== Pseudomonas aeruginosa Aminopeptidase (lap) ==

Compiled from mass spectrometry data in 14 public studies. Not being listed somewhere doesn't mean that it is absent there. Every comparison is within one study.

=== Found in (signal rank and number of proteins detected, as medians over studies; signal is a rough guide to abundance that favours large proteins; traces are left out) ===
- pellicle biofilm: #25 of 1800 (1 study)
- cultured cells: #930 of 2800 (10 studies, middle half 500 to 1700)
- cultured cells (Pseudomonas aeruginosa with Pseudomonas phage phiKZ): #1400 of 3300 (1 study)

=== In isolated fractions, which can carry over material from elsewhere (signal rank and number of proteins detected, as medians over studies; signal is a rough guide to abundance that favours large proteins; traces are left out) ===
- cultured cells, culture medium: #76 of 520 (2 studies, 5 to 150)

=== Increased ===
- carbenicillin (4 h) vs untreated 4 h control, in Pseudomonas aeruginosa clinical isolate LESB58 grown in cation-adjusted Mueller-Hinton broth: 7.7-fold (n=4)
- phiKZ infection (5 min) vs uninfected, without Juk, in Pseudomonas aeruginosa cells grown in culture: 2.2-fold (n=3)
- 10 h vs 1 h of growth, in Pseudomonas aeruginosa PA14 liquid cultures: 1.6-fold (n=4)

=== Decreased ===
- analog C01 vs 3O-C12-HSL, in extracellular proteins from Pseudomonas aeruginosa PA14 cultures in minimal medium: 6.1-fold (n=6)
- oxaborole-resistant mutant 11 vs wild type, in Pseudomonas aeruginosa cultured in LB medium to early stationary phase: 1.8-fold (n=4)
- nutrient-replete growth vs 48 h nitrogen starvation, in Pseudomonas aeruginosa UCBPP-PA14 cells in MOPS minimal medium: 20-fold (n=4)
- 10 µM D3 vs DMSO, in Pseudomonas aeruginosa PAO1 cells: 2.3-fold (n=4)